# CL 18:2_18:2_18:2_20:2

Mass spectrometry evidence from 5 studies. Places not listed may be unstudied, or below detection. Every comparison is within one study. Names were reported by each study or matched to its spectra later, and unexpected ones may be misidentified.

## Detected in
  kidney (Mus musculus) — 1 study
  liver (Mus musculus) — 1 study
  cerebrum (Mus musculus) — 1 study
  spinal cord (Mus musculus) — 1 study

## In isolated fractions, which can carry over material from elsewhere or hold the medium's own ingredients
  frontal cortex, extracellular vesicles (Homo sapiens) — 1 study
  heart, mitochondria (Mus musculus) — 1 study